## Phosphorylation changes in human glioblastoma stem-like cells after 12 hours of humanin

Glioblastoma stem-like cells derived from a patient biopsy were grown as spheres in serum-free medium containing B27, EGF and FGF. They were treated with 200 nM humanin for 12 hours and compared with untreated cells. Humanin, a 24-amino-acid peptide encoded in the mitochondrial MT-RNR2 gene, signals partly through GP130 (IL6ST) and has been implicated in temozolomide resistance. Phosphopeptides were enriched and quantified by label-free mass spectrometry.

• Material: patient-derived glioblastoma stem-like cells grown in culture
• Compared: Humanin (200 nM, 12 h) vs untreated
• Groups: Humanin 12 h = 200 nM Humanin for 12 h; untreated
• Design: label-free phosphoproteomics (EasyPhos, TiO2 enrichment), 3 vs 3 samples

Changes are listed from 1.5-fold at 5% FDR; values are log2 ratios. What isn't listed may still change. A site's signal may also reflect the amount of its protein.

Of 6796 phosphorylation sites compared, 27 were higher and 28 lower in “Humanin 12 h” than in “untreated”.

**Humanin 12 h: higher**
SH3KBP1 S503 [Q96B97]: +5.1, q=0.01; MAP2 S1795 [P11137]: +2.7, q=0.05; LARP1 T865 [Q6PKG0]: +2.3, q=0.009; RPS6 S235 [P62753]: +1.8, q=0.009; LARP1 S766 [Q6PKG0]: +1.7, q=0.01; SRSF6 S303 [Q13247]: +1.7, q=0.007; NES S1492 [P48681]: +1.5, q=0.05; RBM6 S362 [P78332]: +1.5, q=0.007; TIAM1 T1456 [Q13009]: +1.4, q=0.03; CCND2 S271 [P30279]: +1.4, q=0.02; CTTN S261 [Q14247]: +1.4, q=0.05; EIF4EBP1 S96 [Q13541]: +1.4, q=0.02; C8orf59 S19 [E5RGR5]: +1.3, q=0.05.
RPS6 S236 [P62753]: +1.2, q=0.01; ADNP S982 [Q9H2P0]: +1.2, q=0.05; ADGRG1 S687 [Q9Y653]: +1.1, q=0.04; JUNB T255 and/or S259 [P17275]: +1.1, q=0.05; TMEM131 S1341 and/or S1342 and/or S1345 [Q92545]: +1.1, q=0.04; RBM6 S1022 and/or S1025 [P78332]: +1.0, q=0.05; LARP1 S774 [Q6PKG0]: +1.0, q=0.03; EIF4B S283 [P23588]: +1.0, q=0.05; OLIG2 S13 [Q13516]: +1.0, q=0.04; RPS6 S242 [P62753]: +1.0, q=0.03; DDX5 S480 [P17844]: +1.0, q=0.05; ARFGEF3 S1061 [Q5TH69]: +0.9, q=0.04; RPS6 S244 [P62753]: +0.9, q=0.05.
EIF4EBP2 T37 [Q13542]: +0.8, q=0.04.

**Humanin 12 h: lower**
SRRM1 S750 [Q8IYB3]: -2.8, q=0.02; SCRIB T1558 [A0A0G2JNZ2]: -2.5, q=0.05; CHAMP1 S142 [Q96JM3]: -2.5, q=0.006; FOXK2 S373 [Q01167]: -2.2, q=0.006; CALD1 S724 [Q05682]: -2.1, q=0.04; CALD1 T730 [Q05682]: -2.1, q=0.01; SRSF3 S148 and/or S150 [P84103]: -2.1, q=0.04; WRNIP1 T87 [Q96S55]: -1.8, q=0.04; LARP7 S300 [Q4G0J3]: -1.7, q=0.007; MED12 S698 [Q93074]: -1.7, q=0.007; SCRIB S1220 [A0A0G2JNZ2]: -1.6, q=0.05; LARP7 S298 [Q4G0J3]: -1.6, q=0.01; NCOR1 S2335 and/or S2337 [O75376]: -1.5, q=0.05; BRWD3 S702 and/or S703 [Q6RI45]: -1.4, q=0.05; PHIP S674 [Q8WWQ0]: -1.4, q=0.05; MAP1A S1172 [P78559]: -1.3, q=0.02; PTPN13 S941 [Q12923]: -1.3, q=0.05; MAPK1 T190 [P28482]: -1.2, q=0.03; ACACA S48 [Q13085]: -1.2, q=0.04; CDK13 T1058 [Q14004]: -1.1, q=0.04.
MAPK1 T185 [P28482]: -1.1, q=0.03; KIF4A T799 [O95239]: -1.0, q=0.03; RPS6KA5 S376 and/or S381 [O75582]: -1.0, q=0.05; TSC22D4 S165 [Q9Y3Q8]: -0.9, q=0.05; C18orf25 S69 [K7EQH1]: -0.9, q=0.04; C18orf25 S66 [K7EQH1]: -0.9, q=0.04; TANC1 S67 [Q9C0D5]: -0.8, q=0.05; TANC1 S63 [Q9C0D5]: -0.8, q=0.05.

Many of the raised sites belong to the mTORC1–S6 kinase translation pathway: several ribosomal protein S6 sites (S235, S236, S242, S244), 4E-BP1, 4E-BP2, eIF4B and multiple LARP1 sites. Activation-loop threonines of ERK2 (MAPK1 T185 and T190) and a site on the downstream kinase MSK1 (RPS6KA5) are lower. Cyclin D2 S271 and sites on the neural progenitor markers nestin and OLIG2 are raised. The replicates are repeat cultures of a single patient-derived line.